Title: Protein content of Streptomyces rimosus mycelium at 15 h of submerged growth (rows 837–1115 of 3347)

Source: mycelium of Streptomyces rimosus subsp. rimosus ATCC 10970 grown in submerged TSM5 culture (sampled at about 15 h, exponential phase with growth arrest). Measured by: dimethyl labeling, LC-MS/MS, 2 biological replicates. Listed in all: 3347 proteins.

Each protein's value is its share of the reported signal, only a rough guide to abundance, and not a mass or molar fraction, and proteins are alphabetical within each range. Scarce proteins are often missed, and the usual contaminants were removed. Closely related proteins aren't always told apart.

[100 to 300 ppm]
Id,Protein
bfr,bacterioferritin
CP048261.1_prot_QST78974.1_235,non-ribosomal peptide synthetase
CP048261.1_prot_QST78996.1_263,acyl-CoA dehydrogenase
CP048261.1_prot_QST79461.1_816,universal stress protein
CP048261.1_prot_QST79469.1_826,NarK/NasA family nitrate transporter
CP048261.1_prot_QST79588.1_965,hypothetical protein
CP048261.1_prot_QST79644.1_1032,helix-turn-helix transcriptional regulator
CP048261.1_prot_QST79830.1_1255,DinB family protein
CP048261.1_prot_QST79926.1_1361,"bifunctional (p)ppGpp synthetase/guanosine-3,5-bis(diphosphate) 3-pyrophosphohydrolase"
CP048261.1_prot_QST79942.1_1381,HIT domain-containing protein
CP048261.1_prot_QST80039.1_1489,haloacid dehalogenase-like hydrolase
CP048261.1_prot_QST80053.1_1505,DEAD/DEAH box helicase
CP048261.1_prot_QST80086.1_1540,amidohydrolase
CP048261.1_prot_QST80100.1_1557,DUF3090 domain-containing protein
CP048261.1_prot_QST80216.1_1699,SRPBCC family protein
CP048261.1_prot_QST80284.1_1780,FHA domain-containing protein
CP048261.1_prot_QST80287.1_1783,histidine phosphatase family protein
CP048261.1_prot_QST80318.1_1815,enoyl-CoA hydratase/isomerase family protein
CP048261.1_prot_QST80521.1_2052,dienelactone hydrolase
CP048261.1_prot_QST80536.1_2068,UDP-N-acetylmuramoyl-L-alanine--D-glutamate ligase
CP048261.1_prot_QST80688.1_2249,ATP-binding cassette domain-containing protein
CP048261.1_prot_QST80809.1_2386,HAD family hydrolase
CP048261.1_prot_QST80902.1_2493,cytochrome P450
CP048261.1_prot_QST80932.1_2532,aldo/keto reductase
CP048261.1_prot_QST81323.1_3005,PTS transporter subunit EIIB
CP048261.1_prot_QST81343.1_3028,NAD(P)/FAD-dependent oxidoreductase
CP048261.1_prot_QST81442.1_3140,coenzyme F420-0:L-glutamate ligase
CP048261.1_prot_QST81450.1_3150,glycosyltransferase family 2 protein
CP048261.1_prot_QST81453.1_3153,acyl-CoA thioesterase
CP048261.1_prot_QST81473.1_3175,STAS domain-containing protein
CP048261.1_prot_QST81556.1_3269,ABC-F family ATP-binding cassette domain-containing protein
CP048261.1_prot_QST81561.1_3274,TatD family hydrolase
CP048261.1_prot_QST81836.1_3596,glycerol-3-phosphate dehydrogenase/oxidase
CP048261.1_prot_QST81998.1_3779,menaquinone biosynthesis decarboxylase
CP048261.1_prot_QST82100.1_3902,DUF3073 domain-containing protein
CP048261.1_prot_QST82127.1_3935,hypothetical protein
CP048261.1_prot_QST82146.1_3958,pyridoxal phosphate-dependent aminotransferase
CP048261.1_prot_QST82309.1_4145,rhomboid family intramembrane serine protease
CP048261.1_prot_QST82724.1_4623,betaine/proline/choline family ABC transporter ATP-binding protein
CP048261.1_prot_QST82727.1_4626,ABC transporter substrate-binding protein
CP048261.1_prot_QST82757.1_4661,response regulator transcription factor
CP048261.1_prot_QST82878.1_4797,2-C-methyl-D-erythritol 4-phosphate cytidylyltransferase
CP048261.1_prot_QST82933.1_4859,"1,4-dihydroxy-6-naphthoate synthase"
CP048261.1_prot_QST83117.1_5074,hypothetical protein
CP048261.1_prot_QST83119.1_5076,hypothetical protein
CP048261.1_prot_QST83166.1_5132,biotin--
CP048261.1_prot_QST83171.1_5139,"L,D-transpeptidase"
CP048261.1_prot_QST83334.1_5329,TetR/AcrR family transcriptional regulator
CP048261.1_prot_QST83410.1_5415,GNAT family N-acetyltransferase
CP048261.1_prot_QST83465.1_5478,tetratricopeptide repeat protein
CP048261.1_prot_QST83489.1_5511,cytochrome P450
CP048261.1_prot_QST83494.1_5518,3-oxoacyl-ACP synthase
CP048261.1_prot_QST83495.1_5519,HAD-IIIC family phosphatase
CP048261.1_prot_QST83660.1_5704,TIGR00730 family Rossman fold protein
CP048261.1_prot_QST83711.1_5763,fumarylacetoacetate hydrolase family protein
CP048261.1_prot_QST83827.1_5895,acyl-CoA dehydrogenase
CP048261.1_prot_QST83860.1_5932,hypothetical protein
CP048261.1_prot_QST83865.1_5938,type VII secretion protein EccC
CP048261.1_prot_QST83882.1_5955,DUF4115 domain-containing protein
CP048261.1_prot_QST83963.1_6050,phosphodiesterase
CP048261.1_prot_QST83976.1_6063,DUF4193 domain-containing protein
CP048261.1_prot_QST83993.1_6085,flotillin family protein
CP048261.1_prot_QST83995.1_6088,class I SAM-dependent RNA methyltransferase
CP048261.1_prot_QST84184.1_6314,AIM24 family protein
CP048261.1_prot_QST84265.1_6416,LLM class F420-dependent oxidoreductase
CP048261.1_prot_QST84324.1_6484,malate synthase A
CP048261.1_prot_QST84799.1_7041,NAD(P)/FAD-dependent oxidoreductase
CP048261.1_prot_QST84872.1_7131,FAD-binding oxidoreductase
CP048261.1_prot_QST84897.1_7169,non-ribosomal peptide synthetase
CP048261.1_prot_QST85378.1_7781,amidohydrolase
CP048261.1_prot_QST85421.1_7834,cold shock domain-containing protein
CP048261.1_prot_QST85539.1_7980,cytochrome P450
CP048261.1_prot_QST85590.1_236,non-ribosomal peptide synthetase
CP048261.1_prot_QST85699.1_1222,PLP-dependent cysteine synthase family protein
CP048261.1_prot_QST85709.1_1314,transcriptional regulator
CP048261.1_prot_QST85711.1_1330,quinone-dependent dihydroorotate dehydrogenase
CP048261.1_prot_QST85886.1_2716,histidine phosphatase family protein
CP048261.1_prot_QST85900.1_2822,acyl-CoA thioesterase
CP048261.1_prot_QST86068.1_4273,Cof-type HAD-IIB family hydrolase
CP048261.1_prot_QST86138.1_4913,ABC transporter ATP-binding protein
CP048261.1_prot_QST86212.1_5515,3-hydroxyacyl-CoA dehydrogenase family protein
CP048261.1_prot_QST86213.1_5521,D-alanine--poly(phosphoribitol) ligase
CP048261.1_prot_QST86367.1_6749,"L,D-transpeptidase"
CP048261.1_prot_QST86490.1_7721,cyclic nucleotide-binding domain-containing protein
CP048261.1_prot_QST86510.1_7842,nitroreductase family deazaflavin-dependent oxidoreductase
CP048261.1_prot_QST86522.1_7938,membrane dipeptidase
CP048262.1_prot_QST86630.1_127,AAA family ATPase
dnaE,DNA polymerase III subunit alpha
hflX,
hisF,imidazole glycerol phosphate synthase subunit HisF
leuA,2-isopropylmalate synthase
lipB,lipoyl(octanoyl) transferase LipB
ndgR,IclR family transcriptional regulator NdgR
nucS,endonuclease NucS
orn,oligoribonuclease
otsB,trehalose-phosphatase
pafA,Pup--protein ligase
pyrF,orotidine-5-phosphate decarboxylase
rbsK,ribokinase
rlmN,23S rRNA (adenine(2503)-C(2))-methyltransferase RlmN
sdhC,"succinate dehydrogenase, cytochrome b556 subunit"
secD,protein translocase subunit SecD
sfnG,dimethyl sulfone monooxygenase SfnG
thiC,phosphomethylpyrimidine synthase ThiC

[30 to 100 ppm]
Id,Name
aroQ,type II 3-dehydroquinate dehydratase
coaBC,bifunctional phosphopantothenoylcysteine decarboxylase/phosphopantothenate--cysteine ligase CoaBC
cobM,precorrin-4 C(11)-methyltransferase
CP048261.1_prot_4494,flotillin
CP048261.1_prot_QST78977.1_239,glycine amidinotransferase
CP048261.1_prot_QST79209.1_530,DUF3140 domain-containing protein
CP048261.1_prot_QST79212.1_533,ribonuclease HI
CP048261.1_prot_QST79596.1_980,glutathione peroxidase
CP048261.1_prot_QST79606.1_991,Gfo/Idh/MocA family oxidoreductase
CP048261.1_prot_QST79624.1_1010,D-alanine--D-alanine ligase
CP048261.1_prot_QST79730.1_1129,alpha/beta hydrolase
CP048261.1_prot_QST79780.1_1190,nuclear transport factor 2 family protein
CP048261.1_prot_QST79812.1_1233,maleylpyruvate isomerase family mycothiol-dependent enzyme
CP048261.1_prot_QST79847.1_1272,GNAT family N-acetyltransferase
CP048261.1_prot_QST79848.1_1273,VOC family protein
CP048261.1_prot_QST79874.1_1302,carbon-nitrogen hydrolase family protein
CP048261.1_prot_QST79954.1_1393,aminodeoxychorismate lyase
CP048261.1_prot_QST80055.1_1507,Sec-independent protein translocase subunit TatA
CP048261.1_prot_QST80068.1_1520,proteasome accessory factor PafA2
CP048261.1_prot_QST80103.1_1561,LLM class F420-dependent oxidoreductase
CP048261.1_prot_QST80114.1_1574,DUF1611 domain-containing protein
CP048261.1_prot_QST80198.1_1680,erythromycin esterase family protein
CP048261.1_prot_QST80242.1_1730,ParA family protein
CP048261.1_prot_QST80257.1_1747,NAD kinase
CP048261.1_prot_QST80265.1_1757,DUF1015 domain-containing protein
CP048261.1_prot_QST80276.1_1768,SPFH/Band 7/PHB domain protein
CP048261.1_prot_QST80302.1_1799,S8 family serine peptidase
CP048261.1_prot_QST80409.1_1920,Rieske 2Fe-2S domain-containing protein
CP048261.1_prot_QST80472.1_1997,SDR family oxidoreductase
CP048261.1_prot_QST80481.1_2009,prolipoprotein diacylglyceryl transferase
CP048261.1_prot_QST80950.1_2556,NADP-dependent oxidoreductase
CP048261.1_prot_QST80952.1_2558,DsbA family protein
CP048261.1_prot_QST80971.1_2584,sugar kinase
CP048261.1_prot_QST80981.1_2594,adenosine deaminase
CP048261.1_prot_QST80991.1_2608,ketoacyl-ACP synthase III
CP048261.1_prot_QST80998.1_2616,SDR family NAD(P)-dependent oxidoreductase
CP048261.1_prot_QST81026.1_2651,transcriptional repressor
CP048261.1_prot_QST81047.1_2675,MBL fold metallo-hydrolase
CP048261.1_prot_QST81176.1_2831,ATP-binding protein
CP048261.1_prot_QST81206.1_2868,heavy-metal-associated domain-containing protein
CP048261.1_prot_QST81327.1_3009,cysteine synthase
CP048261.1_prot_QST81357.1_3043,molybdopterin-dependent oxidoreductase
CP048261.1_prot_QST81389.1_3080,serine/threonine protein kinase
CP048261.1_prot_QST81423.1_3119,MoxR family ATPase
CP048261.1_prot_QST81438.1_3135,glycosyltransferase
CP048261.1_prot_QST81446.1_3144,TIGR03089 family protein
CP048261.1_prot_QST81454.1_3154,LCP family protein
CP048261.1_prot_QST81472.1_3174,ATP-binding protein
CP048261.1_prot_QST81497.1_3205,acetyl-CoA C-acetyltransferase
CP048261.1_prot_QST81501.1_3209,hypothetical protein
CP048261.1_prot_QST81609.1_3333,molybdopterin molybdotransferase MoeA
CP048261.1_prot_QST81620.1_3346,MBL fold metallo-hydrolase
CP048261.1_prot_QST81622.1_3349,NAD(P)/FAD-dependent oxidoreductase
CP048261.1_prot_QST81803.1_3556,TetR/AcrR family transcriptional regulator
CP048261.1_prot_QST81867.1_3631,bifunctional ADP-dependent NAD(P)H-hydrate dehydratase/NAD(P)H-hydrate epimerase
CP048261.1_prot_QST81926.1_3695,UDP-N-acetylmuramate dehydrogenase
CP048261.1_prot_QST82029.1_3818,glycoside hydrolase family 65 protein
CP048261.1_prot_QST82047.1_3838,redox-sensing transcriptional repressor Rex
CP048261.1_prot_QST82130.1_3938,ATP-binding protein
CP048261.1_prot_QST82141.1_3953,aldose 1-epimerase
CP048261.1_prot_QST82166.1_3985,NACHT domain-containing protein
CP048261.1_prot_QST82172.1_3991,NAD-dependent epimerase/dehydratase family protein
CP048261.1_prot_QST82177.1_3996,AAA family ATPase
CP048261.1_prot_QST82197.1_4017,alkaline phosphatase
CP048261.1_prot_QST82198.1_4018,TerB family tellurite resistance protein
CP048261.1_prot_QST82246.1_4071,redoxin domain-containing protein
CP048261.1_prot_QST82249.1_4074,carbon-nitrogen family hydrolase
CP048261.1_prot_QST82270.1_4098,serine/threonine protein kinase
CP048261.1_prot_QST82275.1_4103,potassium channel family protein
CP048261.1_prot_QST82290.1_4122,rhodanese-like domain-containing protein
CP048261.1_prot_QST82294.1_4128,FMN-dependent NADH-azoreductase
CP048261.1_prot_QST82299.1_4134,FHA domain-containing protein
CP048261.1_prot_QST82312.1_4148,DNA-binding protein
CP048261.1_prot_QST82393.1_4240,LLM class flavin-dependent oxidoreductase
CP048261.1_prot_QST82442.1_4292,PDZ domain-containing protein
CP048261.1_prot_QST82500.1_4363,hypothetical protein
CP048261.1_prot_QST82534.1_4401,type II toxin-antitoxin system VapB family antitoxin
CP048261.1_prot_QST82576.1_4453,DUF5063 domain-containing protein
CP048261.1_prot_QST82615.1_4502,metallophosphoesterase
CP048261.1_prot_QST82650.1_4539,ATP-binding protein
CP048261.1_prot_QST82652.1_4541,small secreted protein
CP048261.1_prot_QST82669.1_4558,cell division protein FtsJ
CP048261.1_prot_QST82702.1_4598,methyltransferase domain-containing protein
CP048261.1_prot_QST82710.1_4606,YbjQ family protein
CP048261.1_prot_QST82718.1_4616,esterase
CP048261.1_prot_QST82741.1_4642,DUF2520 domain-containing protein
CP048261.1_prot_QST82883.1_4803,nucleotidyltransferase family protein
CP048261.1_prot_QST83026.1_4969,cobalamin B12-binding domain-containing protein
CP048261.1_prot_QST83118.1_5075,glycosyltransferase family 2 protein
CP048261.1_prot_QST83120.1_5077,acylneuraminate cytidylyltransferase
CP048261.1_prot_QST83122.1_5081,BMP family ABC transporter substrate-binding protein
CP048261.1_prot_QST83151.1_5117,TetR/AcrR family transcriptional regulator
CP048261.1_prot_QST83191.1_5162,thioredoxin domain-containing protein
CP048261.1_prot_QST83254.1_5238,4-hydroxy-3-methylbut-2-enyl diphosphate reductase
CP048261.1_prot_QST83278.1_5265,dipeptide ABC transporter ATP-binding protein
CP048261.1_prot_QST83312.1_5304,enoyl-CoA hydratase
CP048261.1_prot_QST83447.1_5459,zinc-binding dehydrogenase
CP048261.1_prot_QST83472.1_5491,sensor histidine kinase
CP048261.1_prot_QST83491.1_5514,NAD-dependent epimerase/dehydratase family protein
CP048261.1_prot_QST83507.1_5532,homoserine kinase
CP048261.1_prot_QST83528.1_5556,"cob(I)yrinic acid a,c-diamide adenosyltransferase"
CP048261.1_prot_QST83554.1_5585,MTH1187 family thiamine-binding protein
CP048261.1_prot_QST83582.1_5614,catalase
CP048261.1_prot_QST83732.1_5785,NAD(P)-dependent glycerol-3-phosphate dehydrogenase
CP048261.1_prot_QST83778.1_5840,DUF2469 domain-containing protein
CP048261.1_prot_QST83790.1_5853,thiamine ABC transporter substrate-binding protein
CP048261.1_prot_QST83917.1_5996,diaminopimelate epimerase
CP048261.1_prot_QST83921.1_6000,hypothetical protein
CP048261.1_prot_QST83924.1_6005,ATP-dependent DNA helicase
CP048261.1_prot_QST83940.1_6021,RecQ family ATP-dependent DNA helicase
CP048261.1_prot_QST83946.1_6028,serine protease
CP048261.1_prot_QST83966.1_6053,VOC family protein
CP048261.1_prot_QST83973.1_6060,inositol monophosphatase
CP048261.1_prot_QST84048.1_6157,hypothetical protein
CP048261.1_prot_QST84049.1_6158,VWA domain-containing protein
CP048261.1_prot_QST84101.1_6215,polynucleotide kinase-phosphatase
CP048261.1_prot_QST84163.1_6293,ribonuclease D
CP048261.1_prot_QST84232.1_6378,sulfate adenylyltransferase
CP048261.1_prot_QST84262.1_6413,HAD family hydrolase
CP048261.1_prot_QST84406.1_6575,metalloregulator ArsR/SmtB family transcription factor
CP048261.1_prot_QST84460.1_6635,NADP-dependent oxidoreductase
CP048261.1_prot_QST84486.1_6669,4a-hydroxytetrahydrobiopterin dehydratase
CP048261.1_prot_QST84511.1_6698,SDR family oxidoreductase
CP048261.1_prot_QST84537.1_6733,GNAT family N-acetyltransferase
CP048261.1_prot_QST84656.1_6876,glycosyltransferase family 2 protein
CP048261.1_prot_QST84657.1_6877,ABC transporter permease
CP048261.1_prot_QST84798.1_7040,terpene synthase
CP048261.1_prot_QST84898.1_7170,non-ribosomal peptide synthetase
CP048261.1_prot_QST84911.1_7184,DUF2510 domain-containing protein
CP048261.1_prot_QST84912.1_7185,uracil-DNA glycosylase
CP048261.1_prot_QST84916.1_7189,NADH:flavin oxidoreductase/NADH oxidase
CP048261.1_prot_QST85123.1_7473,GAF and ANTAR domain-containing protein
CP048261.1_prot_QST85243.1_7614,SAM-dependent methyltransferase
CP048261.1_prot_QST85283.1_7663,type I polyketide synthase
CP048261.1_prot_QST85380.1_7783,polyprenol monophosphomannose synthase
CP048261.1_prot_QST85483.1_7909,acyl-CoA dehydrogenase
CP048261.1_prot_QST85719.1_1416,bifunctional metallophosphatase/5-nucleotidase
CP048261.1_prot_QST85910.1_2877,sugar phosphate isomerase/epimerase
CP048261.1_prot_QST85948.1_3223,DUF501 domain-containing protein
CP048261.1_prot_QST85982.1_3523,bifunctional FO biosynthesis protein CofGH
CP048261.1_prot_QST86004.1_3720,response regulator transcription factor
CP048261.1_prot_QST86023.1_3867,hypothetical protein
CP048261.1_prot_QST86058.1_4151,hypothetical protein
CP048261.1_prot_QST86190.1_5385,sigma-70 family RNA polymerase sigma factor
CP048261.1_prot_QST86223.1_5641,NADP-dependent oxidoreductase
CP048261.1_prot_QST86264.1_6040,citrate synthase/methylcitrate synthase
CP048261.1_prot_QST86302.1_6283,sugar ABC transporter substrate-binding protein
CP048261.1_prot_QST86303.1_6292,peptidase M4
CP048261.1_prot_QST86342.1_6595,MaoC family dehydratase
CP048261.1_prot_QST86382.1_6895,SAM-dependent methyltransferase
CP048262.1_prot_QST86555.1_31,SfnB family sulfur acquisition oxidoreductase
CP048262.1_prot_QST86576.1_58,SDR family oxidoreductase
CP048262.1_prot_QST86696.1_204,hypothetical protein
deoC,deoxyribose-phosphate aldolase
eccD,type VII secretion integral membrane protein EccD
galU,UTP--glucose-1-phosphate uridylyltransferase GalU
hisH,imidazole glycerol phosphate synthase subunit HisH
ilvN,acetolactate synthase small subunit
iolD,"3D-(3,5/4)-trihydroxycyclohexane-1,2-dione acylhydrolase (decyclizing)"
leuC,3-isopropylmalate dehydratase large subunit
lexA,transcriptional repressor LexA
lipA,lipoyl synthase
mltG,endolytic transglycosylase MltG
msrB,peptide-methionine (R)-S-oxide reductase MsrB
nth,endonuclease III
pcrA,DNA helicase PcrA
pdxT,pyridoxal 5-phosphate synthase glutaminase subunit PdxT
rpe,ribulose-phosphate 3-epimerase
rsmA,16S rRNA (adenine(1518)-N(6)/adenine(1519)-N(6))-dimethyltransferase RsmA
rsmH,16S rRNA (cytosine(1402)-N(4))-methyltransferase RsmH
rsmI,16S rRNA (cytidine(1402)-2-O)-methyltransferase
ruvA,Holliday junction branch migration protein RuvA
shc,squalene--hopene cyclase
smpB,SsrA-binding protein SmpB
tsaD,tRNA (adenosine(37)-N6)-threonylcarbamoyltransferase complex transferase subunit TsaD